XP_013854793.2 dnaJ homolog subfamily B member 4 isoform X1, Sus scrofa

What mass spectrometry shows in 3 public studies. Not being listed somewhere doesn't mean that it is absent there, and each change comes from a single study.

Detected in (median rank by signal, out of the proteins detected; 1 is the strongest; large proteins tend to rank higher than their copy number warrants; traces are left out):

* skeletal muscle (upper arm) — no. 620 of 1600 (1 study)
* skeletal muscle (thigh) — no. 660 of 1700 (1 study)
* skeletal muscle — no. 730 of 1800 (2 studies, 660 to 790)
* triceps brachii muscle — no. 660 of 950 (1 study)
* heart — no. 1200 of 1700 (1 study)
* muscle satellite cells — no. 1500 of 2700 (1 study)

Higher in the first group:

* differentiated vs proliferating, DMD — satellite cells isolated from skeletal muscle of 3-day-old pigs and expanded in culture — 2.7x (n=4)